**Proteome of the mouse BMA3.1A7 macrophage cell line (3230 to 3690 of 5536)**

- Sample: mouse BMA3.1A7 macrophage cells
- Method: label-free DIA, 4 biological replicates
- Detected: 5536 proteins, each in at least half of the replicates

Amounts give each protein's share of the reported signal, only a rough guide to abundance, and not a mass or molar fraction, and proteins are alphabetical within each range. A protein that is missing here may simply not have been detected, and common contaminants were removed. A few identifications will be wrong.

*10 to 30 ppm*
Gene,Protein name
Abcd1,ATP-binding cassette sub-family D member 1
Acsf3,"Malonate--CoA ligase ACSF3, mitochondrial"
Actr1a,Alpha-centractin
Actr5,Actin-related protein 5
Acyp1,Acylphosphatase-1
Adam17,Disintegrin and metalloproteinase domain-containing protein 17
Adat3,Probable inactive tRNA-specific adenosine deaminase-like protein 3
Agap3,"Arf-GAP with GTPase, ANK repeat and PH domain-containing protein 3"
Agk,"Acylglycerol kinase, mitochondrial"
Agpat5,1-acyl-sn-glycerol-3-phosphate acyltransferase epsilon
Ahsa2,Activator of 90 kDa heat shock protein ATPase homolog 2
Aim2,Interferon-inducible protein AIM2
Ak1,Adenylate kinase isoenzyme 1
Akap10,"A-kinase anchor protein 10, mitochondrial"
Akr1b8,Aldose reductase-related protein 2
Alad,Delta-aminolevulinic acid dehydratase
Anapc2,Anaphase-promoting complex subunit 2
Anapc7,Anaphase-promoting complex subunit 7
Ankrd44,Serine/threonine-protein phosphatase 6 regulatory ankyrin repeat subunit B
Ap2s1,AP-2 complex subunit sigma
Ap3m1,AP-3 complex subunit mu-1
Apobec3,DNA dC->dU-editing enzyme APOBEC-3
Arhgap12,Rho GTPase-activating protein 12
Arhgap27,Rho GTPase-activating protein 27
Arid2,AT-rich interactive domain-containing protein 2
Asah1,Acid ceramidase
Atf2,Cyclic AMP-dependent transcription factor ATF-2
Atp6ap2,Renin receptor
Atp6v0a1,V-type proton ATPase 116 kDa subunit a 1
Atrx,Transcriptional regulator ATRX
Aurkb,Aurora kinase B
Aven,Cell death regulator Aven
Bad,Bcl2-associated agonist of cell death
Bag3,BAG family molecular chaperone regulator 3
Baz2a,Bromodomain adjacent to zinc finger domain protein 2A
Bicd2,Protein bicaudal D homolog 2
Brd1,Bromodomain-containing protein 1
Bsdc1,BSD domain-containing protein 1
Cbll1,E3 ubiquitin-protein ligase Hakai
Cbx8,Chromobox protein homolog 8
Ccdc134,Coiled-coil domain-containing protein 134
Ccdc51,Mitochondrial potassium channel
Cd9,CD9 antigen
Cdc26,Anaphase-promoting complex subunit CDC26
Cdk14,Cyclin-dependent kinase 14
Cenpa,Histone H3-like centromeric protein A
Chd1,Chromodomain-helicase-DNA-binding protein 1
Chmp1b2,Charged multivesicular body protein 1B2
Cic,Protein capicua homolog
Clk3,Dual specificity protein kinase CLK3
Cnot10,CCR4-NOT transcription complex subunit 10
Cog1,Conserved oligomeric Golgi complex subunit 1
Cog7,Conserved oligomeric Golgi complex subunit 7
Commd10,COMM domain-containing protein 10
Commd3,COMM domain-containing protein 3
Comtd1,Catechol O-methyltransferase domain-containing protein 1
Coq6,"Ubiquinone biosynthesis monooxygenase COQ6, mitochondrial"
Cryz,Quinone oxidoreductase
Cryzl1,Quinone oxidoreductase-like protein 1
Csf1r,Macrophage colony-stimulating factor 1 receptor
Ctc1,CST complex subunit CTC1
Ctnna1,Catenin alpha-1
Ctps2,CTP synthase 2
Cwc25,Pre-mRNA-splicing factor CWC25 homolog
D17h6s53e,Uncharacterized protein C6orf47 homolog
Dcaf7,DDB1- and CUL4-associated factor 7
Dcp1a,mRNA-decapping enzyme 1A
Dda1,DET1- and DDB1-associated protein 1
Dennd10,DENN domain-containing protein 10
Dhdh,"Trans-1,2-dihydrobenzene-1,2-diol dehydrogenase"
Dhx8,ATP-dependent RNA helicase DHX8
Dnase2,Deoxyribonuclease-2-alpha
Dok3,Docking protein 3
Dph5,Diphthine methyl ester synthase
Dusp12,Dual specificity protein phosphatase 12
Dynlt1,Dynein light chain Tctex-type 1
Ecsit,"Evolutionarily conserved signaling intermediate in Toll pathway, mitochondrial"
Egln1,Egl nine homolog 1
Ehmt1,Histone-lysine N-methyltransferase EHMT1
Eipr1,EARP and GARP complex-interacting protein 1
Ell,RNA polymerase II elongation factor ELL
Elp5,Elongator complex protein 5
Entpd6,Ectonucleoside triphosphate diphosphohydrolase 6
Ercc2,General transcription and DNA repair factor IIH helicase subunit XPD
Ercc6l,DNA excision repair protein ERCC-6-like
Exoc8,Exocyst complex component 8
Fgd2,"FYVE, RhoGEF and PH domain-containing protein 2"
Fmnl3,Formin-like protein 3
Fnta,Protein farnesyltransferase/geranylgeranyltransferase type-1 subunit alpha
Galnt1,Polypeptide N-acetylgalactosaminyltransferase 1
Gatc,"Glutamyl-tRNA(Gln) amidotransferase subunit C, mitochondrial"
Get4,Golgi to ER traffic protein 4 homolog
Gfap/Krt8/Vim/…,Glial fibrillary acidic protein
Gfm2,"Ribosome-releasing factor 2, mitochondrial"
Gid8,Glucose-induced degradation protein 8 homolog
Gla,Alpha-galactosidase A
Glmn,Glomulin
Gna13,Guanine nucleotide-binding protein subunit alpha-13
Gnaq,Guanine nucleotide-binding protein G(q) subunit alpha
Gnas,Guanine nucleotide-binding protein G(s) subunit alpha isoforms short
Gripap1,GRIP1-associated protein 1
Gtf3c4,General transcription factor 3C polypeptide 4
Hccs,Holocytochrome c-type synthase
Hdac4,Histone deacetylase 4
Heatr6,HEAT repeat-containing protein 6
Hsdl1,Inactive hydroxysteroid dehydrogenase-like protein 1
Hspa1l,Heat shock 70 kDa protein 1-like
Hspbap1,HSPB1-associated protein 1
Ints1,Integrator complex subunit 1
Ints2,Integrator complex subunit 2
Ints4,Integrator complex subunit 4
Ints6,Integrator complex subunit 6
Irak3,Interleukin-1 receptor-associated kinase 3
Irf5,Interferon regulatory factor 5
Iscu,Iron-sulfur cluster assembly enzyme ISCU
Itpk1,Inositol-tetrakisphosphate 1-kinase
Itpr3,"Inositol 1,4,5-trisphosphate-gated calcium channel ITPR3"
Jagn1,Protein jagunal homolog 1
Jak1,Tyrosine-protein kinase JAK1
Jmjd1c,Probable JmjC domain-containing histone demethylation protein 2C
Kntc1,Kinetochore-associated protein 1
Ktn1,Kinectin
Lemd2,LEM domain-containing protein 2
Letmd1,LETM1 domain-containing protein 1
Lman2l,VIP36-like protein
Lpcat2,Lysophosphatidylcholine acyltransferase 2
Macrod1,ADP-ribose glycohydrolase MACROD1
Manba,Beta-mannosidase
Map3k20,Mitogen-activated protein kinase kinase kinase 20
Map4k4,Mitogen-activated protein kinase kinase kinase kinase 4
Mdc1,Mediator of DNA damage checkpoint protein 1
Med15,Mediator of RNA polymerase II transcription subunit 15
Med18,Mediator of RNA polymerase II transcription subunit 18
Med20,Mediator of RNA polymerase II transcription subunit 20
Med24,Mediator of RNA polymerase II transcription subunit 24
Mettl16,RNA N(6)-adenosine-methyltransferase METTL16
Mien1,Migration and invasion enhancer 1
Mipep,Mitochondrial intermediate peptidase
Mob4,MOB-like protein phocein
Morc3,MORC family CW-type zinc finger protein 3
Mpc1,Mitochondrial pyruvate carrier 1
Mphosph6,M-phase phosphoprotein 6
Mrpl46,Large ribosomal subunit protein mL46
Mrps18b,Small ribosomal subunit protein mS40
Mtif3,"Translation initiation factor IF-3, mitochondrial"
Mtor,Serine/threonine-protein kinase mTOR
Myadm,Myeloid-associated differentiation marker
Naa16,"N-alpha-acetyltransferase 16, NatA auxiliary subunit"
Nagpa,N-acetylglucosamine-1-phosphodiester alpha-N-acetylglucosaminidase
Ncdn,Neurochondrin
Ncor2,Nuclear receptor corepressor 2
Ndufa5,NADH dehydrogenase [ubiquinone] 1 alpha subcomplex subunit 5
Ndufab1,"Acyl carrier protein, mitochondrial"
Ndufaf1,"Complex I intermediate-associated protein 30, mitochondrial"
Ndufaf3,NADH dehydrogenase [ubiquinone] 1 alpha subcomplex assembly factor 3
Ndufb5,"NADH dehydrogenase [ubiquinone] 1 beta subcomplex subunit 5, mitochondrial"
Ndufs4,"NADH dehydrogenase [ubiquinone] iron-sulfur protein 4, mitochondrial"
Nefh,Neurofilament heavy polypeptide
Nelfcd,Negative elongation factor D
Nenf,Neudesin
Neu1,Sialidase-1
Nfatc1,"Nuclear factor of activated T-cells, cytoplasmic 1"
Nfya,Nuclear transcription factor Y subunit alpha
Nipbl,Nipped-B-like protein
Nln,"Neurolysin, mitochondrial"
Nr3c1,Glucocorticoid receptor
Nsrp1,Nuclear speckle splicing regulatory protein 1
Nsun4,5-cytosine rRNA methyltransferase NSUN4
Nufip1,FMR1-interacting protein NUFIP1
Orc2,Origin recognition complex subunit 2
Oxnad1,Oxidoreductase NAD-binding domain-containing protein 1
Pak1,Serine/threonine-protein kinase PAK 1
Papola,Poly(A) polymerase alpha
Parg,Poly(ADP-ribose) glycohydrolase
Patl1,Protein PAT1 homolog 1
Pcif1,mRNA (2'-O-methyladenosine-N(6)-)-methyltransferase
Pi4k2a,Phosphatidylinositol 4-kinase type 2-alpha
Pimreg,Protein PIMREG
Pisd,"Phosphatidylserine decarboxylase proenzyme, mitochondrial"
Pithd1,PITH domain-containing protein 1
Plcl2,Inactive phospholipase C-like protein 2
Plekhf1,Pleckstrin homology domain-containing family F member 1
Plgrkt,Plasminogen receptor (KT)
Plk1,Serine/threonine-protein kinase PLK1
Polr1f,DNA-directed RNA polymerase I subunit RPA43
Polr2g,DNA-directed RNA polymerase II subunit RPB7
Polr3c,DNA-directed RNA polymerase III subunit RPC3
Polr3d,DNA-directed RNA polymerase III subunit RPC4
Pop7,Ribonuclease P protein subunit p20
Ppil3,Peptidyl-prolyl cis-trans isomerase-like 3
Ppp1r21,Protein phosphatase 1 regulatory subunit 21
Ppp2r5a,Serine/threonine-protein phosphatase 2A 56 kDa regulatory subunit alpha isoform
Ppp3cb,Serine/threonine-protein phosphatase 2B catalytic subunit beta isoform
Praf2,PRA1 family protein 2
Prxl2a,Peroxiredoxin-like 2A
Psd4,PH and SEC7 domain-containing protein 4
Psmb9,Proteasome subunit beta type-9
Pstpip1,Proline-serine-threonine phosphatase-interacting protein 1
Ptpmt1,Phosphatidylglycerophosphatase and protein-tyrosine phosphatase 1
Ptpra,Receptor-type tyrosine-protein phosphatase alpha
Ptrhd1,Putative peptidyl-tRNA hydrolase PTRHD1
Pxk,PX domain-containing protein kinase-like protein
Q9CWU4,UPF0690 protein C1orf52 homolog
Qrich1,Transcriptional regulator QRICH1
Rab11fip1,Rab11 family-interacting protein 1
Rab3il1,Guanine nucleotide exchange factor for Rab-3A
Rab5if,GEL complex subunit OPTI
Rab6b,Ras-related protein Rab-6B
Rabgap1,Rab GTPase-activating protein 1
Rabgef1,Rab5 GDP/GTP exchange factor
Rabggtb,Geranylgeranyl transferase type-2 subunit beta
Racgap1,Rac GTPase-activating protein 1
Ralgapb,Ral GTPase-activating protein subunit beta
Rars2,"Probable arginine--tRNA ligase, mitochondrial"
Rbck1,RanBP-type and C3HC4-type zinc finger-containing protein 1
Rbm33,RNA-binding protein 33
Rbm47,RNA-binding protein 47
Rcn2,Reticulocalbin-2
Recql,ATP-dependent DNA helicase Q1
Retreg3,Reticulophagy regulator 3
Rftn1,Raftlin
Rnf126,E3 ubiquitin-protein ligase RNF126
Rngtt,mRNA-capping enzyme
rp9,Retinitis pigmentosa 9 protein homolog
Rpp30,Ribonuclease P protein subunit p30
Rpp38,Ribonuclease P protein subunit p38
Rpp40,Ribonuclease P protein subunit p40
Rrm2,Ribonucleoside-diphosphate reductase subunit M2
Rsbn1,Lysine-specific demethylase 9
Sbf1,Myotubularin-related protein 5
Scaf4,SR-related and CTD-associated factor 4
Scarb2,Lysosome membrane protein 2
Sdhd,"Succinate dehydrogenase [ubiquinone] cytochrome b small subunit, mitochondrial"
Sec61g,Protein transport protein Sec61 subunit gamma
Senp1,Sentrin-specific protease 1
Setd1a,Histone-lysine N-methyltransferase SETD1A
Setd2,Histone-lysine N-methyltransferase SETD2
Sfswap,"Splicing factor, suppressor of white-apricot homolog"
Sh3kbp1,SH3 domain-containing kinase-binding protein 1
Slain2,SLAIN motif-containing protein 2
Slc12a7,Solute carrier family 12 member 7
Slc29a1,Equilibrative nucleoside transporter 1
Slc30a6,Zinc transporter 6
Slc39a11,Zinc transporter ZIP11
Slc7a6os,Probable RNA polymerase II nuclear localization protein SLC7A6OS
Smarcd1,SWI/SNF-related matrix-associated actin-dependent regulator of chromatin subfamily D member 1
Smpd4,Sphingomyelin phosphodiesterase 4
Snf8,Vacuolar-sorting protein SNF8
Snip1,Smad nuclear-interacting protein 1
Snx15,Sorting nexin-15
Snx4,Sorting nexin-4
Snx8,Sorting nexin-8
Sp1,Transcription factor Sp1
Sp100,Nuclear autoantigen Sp-100
Spi1,Transcription factor PU.1
Srbd1,S1 RNA-binding domain-containing protein 1
Srek1,Splicing regulatory glutamine/lysine-rich protein 1
Stambpl1,AMSH-like protease
Stim1,Stromal interaction molecule 1
Stk38,Serine/threonine-protein kinase 38
Stx17,Syntaxin-17
Stx5,Syntaxin-5
Supv3l1,"ATP-dependent RNA helicase SUPV3L1, mitochondrial"
Svil,Supervillin
Syf2,Pre-mRNA-splicing factor SYF2
Syne3,Nesprin-3
Synj1,Synaptojanin-1
Synj2bp,Synaptojanin-2-binding protein
Tacc1,Transforming acidic coiled-coil-containing protein 1
Taf12,Transcription initiation factor TFIID subunit 12
Taf8,Transcription initiation factor TFIID subunit 8
Tarbp2,RISC-loading complex subunit TARBP2
Tbc1d17,TBC1 domain family member 17
Tbc1d22a,TBC1 domain family member 22A
Tbcd,Tubulin-specific chaperone D
Tbk1,Serine/threonine-protein kinase TBK1
Tbl2,Transducin beta-like protein 2
Tgs1,Trimethylguanosine synthase
Thoc7,THO complex subunit 7 homolog
Thumpd3,tRNA (guanine(6)-N(2))-methyltransferase THUMP3
Tigar,"Fructose-2,6-bisphosphatase TIGAR"
Tjp2,Tight junction protein 2
Tmem176b,Transmembrane protein 176B
Tmem230,Transmembrane protein 230
Tor3a,Torsin-3A
Trappc2l,Trafficking protein particle complex subunit 2-like protein
Trim32,E3 ubiquitin-protein ligase TRIM32
Trim56,E3 ubiquitin-protein ligase TRIM56
Trir,Telomerase RNA component interacting RNase
Trmt1l,tRNA (guanine(27)-N(2))-dimethyltransferase
Ttc9c,Tetratricopeptide repeat protein 9C
Txnrd2,"Thioredoxin reductase 2, mitochondrial"
Ube2g2,Ubiquitin-conjugating enzyme E2 G2
Ube2t,Ubiquitin-conjugating enzyme E2 T
Ubxn6,UBX domain-containing protein 6
Uqcrh,"Cytochrome b-c1 complex subunit 6, mitochondrial"
Urb1,Nucleolar pre-ribosomal-associated protein 1
Urod,Uroporphyrinogen decarboxylase
Usp15,Ubiquitin carboxyl-terminal hydrolase 15
Usp36,Ubiquitin carboxyl-terminal hydrolase 36
Usp47,Ubiquitin carboxyl-terminal hydrolase 47
Utp23,rRNA-processing protein UTP23 homolog
Vac14,Protein VAC14 homolog
Vamp4,Vesicle-associated membrane protein 4
Vav3,Guanine nucleotide exchange factor VAV3
Vipas39,Spermatogenesis-defective protein 39 homolog
Vps28,Vacuolar protein sorting-associated protein 28 homolog
Vps33b,Vacuolar protein sorting-associated protein 33B
Vps35l,VPS35 endosomal protein-sorting factor-like
Vps52,Vacuolar protein sorting-associated protein 52 homolog
Vps53,Vacuolar protein sorting-associated protein 53 homolog
Vrk2,Serine/threonine-protein kinase VRK2
Wars2,"Tryptophan--tRNA ligase, mitochondrial"
Wdr37,WD repeat-containing protein 37
Wdr6,tRNA (34-2'-O)-methyltransferase regulator WDR6
Wdr62,WD repeat-containing protein 62
Wipi2,WD repeat domain phosphoinositide-interacting protein 2
Xpnpep3,Xaa-Pro aminopeptidase 3
Zcrb1,Zinc finger CCHC-type and RNA-binding motif-containing protein 1
Zdhhc13,Palmitoyltransferase ZDHHC13
Zfand2b,AN1-type zinc finger protein 2B
Zfx,Zinc finger X-chromosomal protein
Znf143,Zinc finger protein 143
Znf22,Zinc finger protein 22
Znf346,Zinc finger protein 346
Znf516,Zinc finger protein 516
Znf598,E3 ubiquitin-protein ligase ZNF598
Znf830,Zinc finger protein 830
Zw10,Centromere/kinetochore protein zw10 homolog

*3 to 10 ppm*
Gene,Protein name
Aar2,Protein AAR2 homolog
Aars2,"Alanine--tRNA ligase, mitochondrial"
Abcb8,Mitochondrial potassium channel ATP-binding subunit
Abl2,Tyrosine-protein kinase ABL2
Adam9,Disintegrin and metalloproteinase domain-containing protein 9
Adissp,Adipose-secreted signaling protein
Airim,AFG2-interacting ribosome maturation factor
Akap8l,A-kinase anchor protein 8-like
Araf,Serine/threonine-protein kinase A-Raf
Arid4a,AT-rich interactive domain-containing protein 4A
Ascc1,Activating signal cointegrator 1 complex subunit 1
Atg5,Autophagy protein 5
Bcs1l,Mitochondrial chaperone BCS1
Bloc1s4,Biogenesis of lysosome-related organelles complex 1 subunit 4
Bpnt2,"Golgi-resident adenosine 3',5'-bisphosphate 3'-phosphatase"
Bub1b,Mitotic checkpoint serine/threonine-protein kinase BUB1 beta
Ccdc117,Coiled-coil domain-containing protein 117
Ccdc6,Coiled-coil domain-containing protein 6
Ccdc97,Coiled-coil domain-containing protein 97
Cd14,Monocyte differentiation antigen CD14
Cd40,Tumor necrosis factor receptor superfamily member 5
Cdk2ap1/Cdk2ap2,Cyclin-dependent kinase 2-associated protein 1
Cebpe,CCAAT/enhancer-binding protein epsilon
Chd8,Chromodomain-helicase-DNA-binding protein 8
Chm,Rab proteins geranylgeranyltransferase component A 1
Ciao3,Cytosolic iron-sulfur assembly component 3
Cks2,Cyclin-dependent kinases regulatory subunit 2
Copg2,Coatomer subunit gamma-2
Cox7c,"Cytochrome c oxidase subunit 7C, mitochondrial"
Cpsf4,Cleavage and polyadenylation specificity factor subunit 4
Cth,Cystathionine gamma-lyase
Ctu1,Cytoplasmic tRNA 2-thiolation protein 1
Dctn6,Dynactin subunit 6
Desi1,Desumoylating isopeptidase 1
Dhps,Deoxyhypusine synthase
Diablo,Diablo IAP-binding mitochondrial protein
Dock1,Dedicator of cytokinesis protein 1
Echdc2,"Enoyl-CoA hydratase domain-containing protein 2, mitochondrial"
Eif1ax,"Eukaryotic translation initiation factor 1A, X-chromosomal"
Eml2,Echinoderm microtubule-associated protein-like 2
Ep300,Histone acetyltransferase p300
Exoc5,Exocyst complex component 5
Exoc7,Exocyst complex component 7
Fam91a1,Protein FAM91A1
Fgfr1op2,FGFR1 oncogene partner 2 homolog
Fiz1,Flt3-interacting zinc finger protein 1
Fntb,Protein farnesyltransferase subunit beta
Frmd8,FERM domain-containing protein 8
Gabarapl2,Gamma-aminobutyric acid receptor-associated protein-like 2
Golph3l,Golgi phosphoprotein 3-like
Gopc,Golgi-associated PDZ and coiled-coil motif-containing protein
Gtpbp3,"5-taurinomethyluridine-[tRNA] synthase subunit GTPB3, mitochondrial"
Haus5,HAUS augmin-like complex subunit 5
Iqsec1,IQ motif and SEC7 domain-containing protein 1
Itga5,Integrin alpha-5
Klf13,Krueppel-like factor 13
Lancl2,LanC-like protein 2
Lclat1,Lysocardiolipin acyltransferase 1
Lias,"Lipoyl synthase, mitochondrial"
Lrrc8c,Volume-regulated anion channel subunit LRRC8C
Mars2,"Methionine--tRNA ligase, mitochondrial"
Mcrip1,Mapk-regulated corepressor-interacting protein 1
Mrpl16,Large ribosomal subunit protein uL16m
Mrpl49,Large ribosomal subunit protein mL49
Mthfsd,Methenyltetrahydrofolate synthase domain-containing protein
Myo18a,Unconventional myosin-XVIIIa
Naa40,N-alpha-acetyltransferase 40
Nemp1,Nuclear envelope integral membrane protein 1
Nipsnap3b,Protein NipSnap homolog 3B
Nkap,NF-kappa-B-activating protein
Parn,Poly(A)-specific ribonuclease PARN
Phip,PH-interacting protein
Phpt1,14 kDa phosphohistidine phosphatase
Pik3cd,"Phosphatidylinositol 4,5-bisphosphate 3-kinase catalytic subunit delta isoform"
Pik3r2,Phosphatidylinositol 3-kinase regulatory subunit beta
Plekhf2,Pleckstrin homology domain-containing family F member 2
Pls1/Pls3,Plastin-1
Pole,DNA polymerase epsilon catalytic subunit A
Ppcs,Phosphopantothenate--cysteine ligase
Ppp1r12c,Protein phosphatase 1 regulatory subunit 12C
Prp4k,Serine/threonine-protein kinase PRP4 homolog
Psen2,Presenilin-2
Ptpre,Receptor-type tyrosine-protein phosphatase epsilon
Rbl1,Retinoblastoma-like protein 1
Riok1,Serine/threonine-protein kinase RIO1
Riok3,Serine/threonine-protein kinase RIO3
Rmdn3,Regulator of microtubule dynamics protein 3
Rnf25,E3 ubiquitin-protein ligase RNF25
Rragc,Ras-related GTP-binding protein C
Samd1,Sterile alpha motif domain-containing protein 1
Sdhc,"Succinate dehydrogenase cytochrome b560 subunit, mitochondrial"
Sec14l1,SEC14-like protein 1
Sec24a,Protein transport protein Sec24A
Setdb1,Histone-lysine N-methyltransferase SETDB1
Shcbp1,SHC SH2 domain-binding protein 1
Shoc2,Leucine-rich repeat protein SHOC-2
Siglec1,Sialoadhesin
Sirt2,NAD-dependent protein deacetylase sirtuin-2
Slc2a6,"Solute carrier family 2, facilitated glucose transporter member 6"
Slfn9,Schlafen family member 9
Snx30,Sorting nexin-30
Spin1,Spindlin-1
Ssr4,Translocon-associated protein subunit delta
Stambp,STAM-binding protein
Stx16,Syntaxin-16
Swi5,DNA repair protein SWI5 homolog
Taok1,Serine/threonine-protein kinase TAO1
Tbck,TBC domain-containing protein kinase-like protein
Tdp1,Tyrosyl-DNA phosphodiesterase 1
Terf2,Telomeric repeat-binding factor 2
Tgfb1,Transforming growth factor beta-1 proprotein
Themis2,Protein THEMIS2
Timm29,Mitochondrial import inner membrane translocase subunit Tim29
Tiprl,TIP41-like protein
Tmem209,Transmembrane protein 209
Traf3ip3,TRAF3-interacting JNK-activating modulator
Trappc13,Trafficking protein particle complex subunit 13
Trappc5,Trafficking protein particle complex subunit 5
Tsen54,tRNA-splicing endonuclease subunit Sen54
Ttc38,Tetratricopeptide repeat protein 38
Txndc9,Thioredoxin domain-containing protein 9
Ubap1,Ubiquitin-associated protein 1
Ubr1,E3 ubiquitin-protein ligase UBR1
Ubr5,E3 ubiquitin-protein ligase UBR5
Ubr7,Putative E3 ubiquitin-protein ligase UBR7
Vrk3,Serine/threonine-protein kinase VRK3
Vti1b,Vesicle transport through interaction with t-SNAREs homolog 1B
Wac,WW domain-containing adapter protein with coiled-coil
Wdr76,WD repeat-containing protein 76
Yeats4,YEATS domain-containing protein 4
Zeb2,Zinc finger E-box-binding homeobox 2
Zfp91,E3 ubiquitin-protein ligase ZFP91